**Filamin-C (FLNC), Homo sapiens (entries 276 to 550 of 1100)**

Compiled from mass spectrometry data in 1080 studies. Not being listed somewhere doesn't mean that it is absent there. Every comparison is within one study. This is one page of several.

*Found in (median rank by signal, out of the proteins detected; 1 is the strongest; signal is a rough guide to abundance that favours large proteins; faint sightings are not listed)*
Huh7 cells	#520 of 7000 (12 studies, middle half 250 to 760)
K562 cells	#480 of 6100 (20 studies, middle half 360 to 770)
granulosa cells	#390 of 4000 (4 studies, 240 to 810)
KCNR cells	#580 of 8700 (1 study)
colorectal adenoma	#450 of 5200 (2 studies, 440 to 470)
dermis	#300 of 2300 (3 studies, 270 to 460)
Huh7 cells (Homo sapiens with SARS coronavirus)	#510 of 6500 (1 study)
arterial media	#170 of 670 (1 study)
B cells	#450 of 4900 (2 studies, 140 to 760)
induced neurons	#500 of 5900 (5 studies, 190 to 1000)
Huh7 cells (Homo sapiens with Poliovirus)	#270 of 1800 (1 study)
MCF7-TR cells	#240 of 1300 (1 study)
MFM223 and MDA-MB-231 cells	#550 of 6900 (1 study)
pancreatic β-like cell spheroids	#330 of 2400 (1 study)
OMM2.3 cells	#390 of 3300 (1 study)
Burkitt lymphoma tumor	#470 of 4900 (1 study)
occipital artery	#440 of 4200 (1 study)
temporal artery	#440 of 4200 (1 study)
DU145 cells	#540 of 6200 (2 studies, 460 to 610)
BPH1 cells	#270 of 1600 (1 study)
lung fibroblasts on scaffold	#140 of 390 (1 study)
kidney tubulointerstitium	#580 of 6800 (1 study)
iPSC-derived skeletal muscle cells	#240 of 1200 (1 study)
skeletal muscle interstitial fluid	#140 of 380 (1 study)
gut microbiome (microbial community with Homo sapiens)	#210 of 790 (1 study)
LGG275 astrocytoma cells	#540 of 5300 (1 study)
QH cells	#450 of 3500 (1 study)
stool	#150 of 370 (1 study)
bone marrow stromal cells	#410 of 2800 (2 studies, 120 to 700)
embryo	#270 of 1200 (1 study)
LPS141 cells	#640 of 6600 (1 study)
293T cells	#690 of 7600 (1 study)
IGROV1 cells	#570 of 5200 (1 study)
epiretinal membrane	#270 of 1200 (1 study)
HEK293A cells	#530 of 4400 (1 study)
HMEC-1 cells	#470 of 3300 (1 study)
visceral adipose tissue	#390 of 2400 (2 studies, 150 to 640)
22Rv1 cells	#570 of 4900 (3 studies, 520 to 4400)
pancreatic tumor	#590 of 5100 (4 studies, 520 to 770)
liver spheroids	#640 of 5900 (1 study)
HPAF-II cells	#590 of 4900 (1 study)
cultured adipocytes	#660 of 6000 (1 study)
platelets	#480 of 3100 (2 studies, 170 to 790)
medulla-derived Silk-Ovarioids	#210 of 580 (1 study)
HCT116 cells	#660 of 5700 (28 studies, middle half 440 to 1100)
pelvis bone marrow	#650 of 5500 (1 study)
gingival fibroblasts (Homo sapiens with Human alphaherpesvirus 1)	#640 of 5200 (1 study)
differentiated neurons	#510 of 3200 (1 study)
BE(2)-C cells	#660 of 5400 (2 studies, 400 to 930)
neural stem cells	#830 of 8400 (2 studies, 610 to 1000)
MAST109 cells	#860 of 8700 (1 study)
H4 neuroglioma cells	#540 of 3500 (1 study)
neuroepithelial stem cells	#530 of 3200 (1 study)
medulloblastoma tumor	#860 of 8300 (1 study)
oral squamous cell carcinoma	#640 of 4600 (1 study)
pluripotent stem cells	#720 of 5600 (1 study)
cortex-derived Silk-Ovarioids	#230 of 580 (1 study)
endometrium	#600 of 4000 (1 study)
cerebellar cortex	#270 of 790 (1 study)
LUHMES cells	#680 of 4700 (2 studies, 460 to 890)
embryonic stem cells	#840 of 7200 (5 studies, 32 to 3300)
carotid artery	#460 of 2200 (1 study)
induced hepatocytes	#770 of 5900 (1 study)
aortic valve	#630 of 3800 (1 study)
HCC38 cells	#320 of 960 (1 study)
cerebellar white matter	#300 of 890 (1 study)
Calu-3 cells	#880 of 7400 (1 study)
prefrontal cortex	#950 of 8500 (1 study)
intracranial artery	#210 of 420 (1 study)
A549 cells (Homo sapiens with Severe acute respiratory syndrome coronavirus 2)	#820 of 6000 (2 studies, 130 to 1500)
vertebra bone marrow	#780 of 5400 (1 study)
breast tumor	#660 of 3800 (6 studies, 230 to 1500)
medulla oblongata	#580 of 2900 (1 study)
ileum	#640 of 3500 (1 study)
trophectoderm-like cells	#1000 of 8600 (1 study)
143B cells	#730 of 4500 (1 study)
hippocampus	#700 of 4200 (3 studies, 680 to 1300)
KG-1 cells	#850 of 6000 (1 study)
gastric tumor stroma	#430 of 1500 (1 study)
A375R cells	#820 of 5600 (1 study)
teratoma	#640 of 3400 (1 study)
metastatic tumor	#510 of 2100 (1 study)
HT-29 cells	#1100 of 9100 (3 studies, 910 to 1800)
urine	#470 of 1700 (8 studies, middle half 340 to 520)
iPSC-derived neurons	#930 of 6800 (6 studies, 60 to 1700)
HAP1 cells	#950 of 7100 (11 studies, middle half 390 to 1300)
pancreatic cancer cells	#810 of 5100 (2 studies, 350 to 1300)
metastatic pancreatic ductal adenocarcinoma tumor	#950 of 7000 (1 study)
Huh7 cells (Homo sapiens with Dengue virus)	#490 of 1800 (1 study)
outer foreskin	#280 of 600 (1 study)
craniopharyngioma	#700 of 3600 (1 study)
pheochromocytoma cells	#700 of 3600 (1 study)
HEK293T cells (Homo sapiens with Human immunodeficiency virus 2)	#340 of 820 (1 study)
proximal tubular epithelial cells	#940 of 6400 (1 study)
breast	#600 of 2600 (5 studies, 510 to 1300)
Capan-2 cells	#830 of 4900 (1 study)
HK-2 cells	#820 of 4600 (2 studies, 430 to 1200)
IMR-32 cells	#680 of 3200 (1 study)
brainstem	#760 of 4000 (1 study)
lung	#690 of 3200 (10 studies, middle half 350 to 1100)
SU.86.86 cells	#1100 of 7900 (1 study)
adrenal gland	#970 of 6300 (3 studies, 520 to 1700)
bone marrow-derived mesenchymal stromal cells	#320 of 650 (1 study)
skull	#810 of 4200 (2 studies, 270 to 1400)
EBC-1 cells	#1100 of 7100 (1 study)
ovarian carcinoma	#850 of 4400 (1 study)
olfactory bulb	#710 of 3000 (2 studies, 550 to 860)
Caki-1 cells	#710 of 2800 (2 studies, 300 to 1100)
3D intestinal model	#440 of 1100 (1 study)
mature scar	#510 of 1400 (1 study)
skin	#810 of 3400 (9 studies, middle half 500 to 930)
colon cancer cells	#1100 of 6100 (1 study)
brainstem organoids	#780 of 3000 (1 study)
lung tumor	#990 of 4700 (5 studies, 200 to 3600)
HT-1080 cells	#1000 of 5000 (5 studies, 330 to 1600)
Expi293F cells	#840 of 3400 (1 study)
CaOV3 cells	#1000 of 5000 (1 study)
retina	#670 of 2100 (1 study)
VL-17A cells	#1200 of 6100 (1 study)
QBI-293 cells	#1200 of 7000 (1 study)
SH-SY5Y cells	#1300 of 7300 (12 studies, middle half 1000 to 1900)
HEK293 cells	#1200 of 6400 (33 studies, middle half 810 to 2200)
ovary	#900 of 3600 (2 studies, 330 to 1500)
SNU-387 cells	#1200 of 6300 (2 studies, 70 to 2300)
olfactory mucosa	#870 of 3300 (1 study)
cerebral organoids	#1100 of 5400 (9 studies, middle half 380 to 1500)
iPS cells	#930 of 3800 (4 studies, 300 to 1600)
CA1 region of hippocampus	#1100 of 5300 (1 study)
cultured cancer cells	#1400 of 8300 (1 study)
Hs 766T cells	#760 of 2400 (2 studies, 420 to 1100)
MIA PaCa-2 cells	#910 of 3500 (4 studies, 120 to 2500)
neural progenitor cells	#720 of 2200 (3 studies, 120 to 1000)
melanoma	#1200 of 6100 (2 studies, 700 to 1800)
transplanted colon organoids	#1100 of 4700 (1 study)
pancreatic duct-like organoids	#1100 of 5200 (2 studies, 850 to 1400)
HMy2.C1R cells	#1400 of 7700 (1 study)
placenta	#750 of 2100 (2 studies, 690 to 800)
blood plasma	#470 of 820 (2 studies, 390 to 560)
3D intestinal model (Homo sapiens with Entamoeba histolytica)	#580 of 1200 (1 study)
inner foreskin	#400 of 580 (1 study)
surgical drain fluid	#690 of 1700 (1 study)
articular chondrocytes	#450 of 730 (1 study)
lateral ganglionic eminence	#470 of 770 (1 study)
exocrine pancreas parenchyma	#1300 of 5900 (1 study)
lymph node perfusate	#660 of 1500 (1 study)
gastric cancer cell lines	#1500 of 7500 (1 study)
SEM cells	#1600 of 8100 (1 study)
NCI-H1975 cells	#1600 of 7900 (1 study)
white matter	#900 of 2600 (5 studies, 350 to 1300)
inner limiting membrane	#460 of 670 (1 study)
intermediate monocytes	#1100 of 4100 (1 study)
WM-266-4 cells	#890 of 2500 (1 study)
KM12C cells	#1500 of 6800 (1 study)
NCI-H838 cells	#1000 of 3100 (1 study)
sural nerve	#560 of 920 (1 study)
thyroid gland	#1200 of 4100 (2 studies, 330 to 2000)
perirhinal cortex	#1300 of 4900 (1 study)
pancreas	#1500 of 6400 (3 studies, 100 to 1900)
A375 cells	#1500 of 6800 (4 studies, 1200 to 3200)
epithelium overlying fibroblastic foci	#940 of 2500 (1 study)
esophagus	#1100 of 3400 (5 studies, 89 to 1400)
intestine	#920 of 2400 (2 studies, 680 to 1200)
HEK293T cells	#1400 of 5400 (35 studies, middle half 830 to 2300)
stem cell-derived cerebral organoids	#1400 of 5600 (1 study)
hippocampal graft (Homo sapiens with Mus musculus)	#1700 of 7600 (1 study)
Merkel cell carcinoma xenograft tumor (Homo sapiens with Mus musculus)	#2000 of 11000 (1 study)
subcutaneous adipose tissue	#1200 of 3900 (3 studies, 900 to 1500)
kidney cortex	#1500 of 6200 (1 study)
amniotic fluid cells	#920 of 2200 (2 studies, 880 to 970)
high-grade glioma	#1200 of 3500 (2 studies, 460 to 1900)
ovarian tumor	#1700 of 7300 (3 studies, 400 to 3300)
iPSC-derived midbrain dopaminergic neurons	#1700 of 6800 (2 studies, 620 to 2700)
brain	#1400 of 4500 (4 studies, 470 to 1900)
maternal-fetal contact region	#710 of 1200 (1 study)
OVSAHO cells	#1400 of 5000 (1 study)
liver metastasis	#1700 of 7000 (1 study)
MKL-1 cells (Homo sapiens with Merkel cell polyomavirus)	#1300 of 3900 (1 study)
induced pluripotent stem cells	#1800 of 7300 (17 studies, middle half 1600 to 2400)
rectal cancer	#1300 of 4000 (1 study)
kidney organoids	#1300 of 3800 (2 studies, 1200 to 1400)
liver	#1500 of 4700 (10 studies, middle half 1200 to 2100)
JHOC-5 cells	#1500 of 5100 (1 study)
iPSC-derived cardiomyocyte differentiation culture	#1400 of 4400 (1 study)
hESC-derived organoids	#1800 of 7200 (1 study)
glomerulus	#1100 of 2700 (2 studies, 990 to 1300)
bile duct	#1500 of 4600 (1 study)
SK-N-BE(2) cells (Homo sapiens with Human alphaherpesvirus 3)	#1600 of 5600 (1 study)
ascending colon	#1100 of 2300 (1 study)
KM12SM cells	#1800 of 6700 (1 study)
HCC827 cells	#1500 of 4500 (2 studies, 64 to 3000)
temporal cortex	#1500 of 4300 (1 study)
Huh7 xenograft tumor (Homo sapiens with Mus musculus)	#1500 of 4400 (1 study)
kidney tubules	#1600 of 5000 (1 study)
substantia nigra	#1700 of 5200 (1 study)
iPSC-derived macrophages	#1600 of 4500 (4 studies, 580 to 2800)
BT-474 cells	#2000 of 7300 (2 studies, 170 to 3800)
PL45 cells	#1200 of 2500 (1 study)
NIH:OVCAR-3 cells	#1600 of 4900 (1 study)
PEO1 cells	#1900 of 6300 (1 study)
OV81.2 cells	#2000 of 7200 (1 study)
iPSC-derived microglia	#1700 of 5000 (2 studies, 480 to 2900)
tonsil	#1400 of 3600 (2 studies, 390 to 2400)
SW620 cells	#2000 of 7300 (2 studies, 1500 to 2600)
H1944 cells	#1200 of 2700 (1 study)
NB4 cells	#1900 of 6000 (1 study)
paraganglioma	#1400 of 3500 (1 study)
adrenal medulla	#1200 of 2400 (1 study)
kidney	#1600 of 3900 (5 studies, 1300 to 2800)
stem cell-derived islets	#1700 of 4700 (1 study)
SW480 cells	#2200 of 7400 (6 studies, 550 to 4600)
placental villi	#1400 of 3200 (1 study)
lung adenocarcinoma cells	#2100 of 7100 (2 studies, 1800 to 2500)
motor cortex	#1400 of 3000 (1 study)
skin-derived mast cells	#1700 of 4100 (1 study)
neuroblastoma cells	#1400 of 2700 (2 studies, 710 to 2000)
proximal colon	#1000 of 1600 (1 study)
amnion	#1200 of 2100 (1 study)
placental villi (Homo sapiens with Zika virus)	#1500 of 3200 (1 study)
DLD-1 cells	#2500 of 8900 (3 studies, 1200 to 3200)
RPTEC/TERT1 cells	#1500 of 3300 (2 studies, 1300 to 1700)
OVCAR-3 cells	#2500 of 8700 (2 studies, 1800 to 3100)
Panc-1 cells	#2300 of 7200 (4 studies, 1400 to 3500)
distal colon	#1100 of 1600 (1 study)
HepG2 cells	#1900 of 5000 (9 studies, middle half 1400 to 2200)
colon organoids	#2400 of 7500 (1 study)
cerebral cortex	#2100 of 5600 (3 studies, 1100 to 2600)
occipital cortex	#1700 of 3800 (1 study)
differentiated neural progenitor cells	#2100 of 5900 (1 study)
CD4+ T cells	#2400 of 7700 (1 study)
pancreatic cancer cell lines	#1700 of 3500 (1 study)
macrophages	#1800 of 3900 (1 study)
alveolar type 2 epithelial cells	#1500 of 2600 (1 study)
WaGa cells (Homo sapiens with Merkel cell polyomavirus)	#1900 of 4200 (1 study)
entorhinal cortex	#2000 of 4800 (1 study)
SK-N-BE(2) cells	#2400 of 6600 (2 studies, 1700 to 3000)
D283 Med cells	#2900 of 9600 (1 study)
Huh1 cells	#2300 of 5900 (2 studies, 320 to 4200)
blood platelets	#1300 of 1900 (1 study)
temporal lobe	#1900 of 3800 (1 study)
A2780 cells	#2400 of 6100 (4 studies, 1000 to 2700)
iPSC-derived dopaminergic neurons	#2900 of 8800 (1 study)
BeWo b30 cells	#1800 of 3400 (1 study)
brain organoids (Homo sapiens with Oropouche virus)	#2200 of 5200 (1 study)
thrombus	#1500 of 2300 (1 study)
A431 cells	#2500 of 6200 (2 studies, 2300 to 2700)
EGI-1 cells	#2400 of 5800 (1 study)
pancreatic tumor epithelium	#1800 of 3200 (1 study)
H1975 cells	#1800 of 3000 (1 study)
LS180 cells	#3400 of 11000 (1 study)
Calu-3 cells (Homo sapiens with Severe acute respiratory syndrome coronavirus 2)	#2900 of 7400 (2 studies, 840 to 5000)
SK-N-BE(2)-C cells	#2300 of 4700 (1 study)
A673 cells	#2600 of 5900 (2 studies, 1000 to 4200)
peripheral blood mononuclear cells	#2800 of 6500 (2 studies, 2100 to 3500)
SK-MEL-28 cells	#3700 of 11000 (1 study)
NLF cells	#2100 of 3600 (1 study)
HL-60 cells	#2200 of 3800 (1 study)
neutrophils	#2500 of 5000 (1 study)
melanoma tumor	#1900 of 2700 (1 study)
spleen	#2100 of 3200 (1 study)
keratinocytes	#2600 of 4900 (1 study)
leukemic stem/progenitor cells	#3300 of 7800 (1 study)
A549 cells	#3200 of 7200 (11 studies, middle half 1600 to 4100)
PeTa cells	#2300 of 3700 (1 study)
colorectal cancer organoids	#3000 of 6200 (1 study)
dentate gyrus	#2700 of 4900 (1 study)
MDA-MB-468 cells	#3400 of 7400 (2 studies, 2700 to 4100)
A549 cells (Homo sapiens with Influenza B virus)	#2900 of 5300 (1 study)
colon goblet cells	#3300 of 6800 (1 study)
WM239A cells	#3500 of 7200 (1 study)
HEK293T cells (Homo sapiens with Severe acute respiratory syndrome coronavirus 2)	#3200 of 5200 (1 study)
bronchial epithelial cells (Homo sapiens with Severe acute respiratory syndrome coronavirus 2)	#3200 of 5400 (1 study)
NCI-H23 cells	#3300 of 5400 (2 studies, 810 to 5800)
SKOV3-IP1 cells	#3600 of 6300 (1 study)
T-REx-293 cells	#4300 of 8900 (1 study)
peripheral blood leukemia cells	#3500 of 5600 (1 study)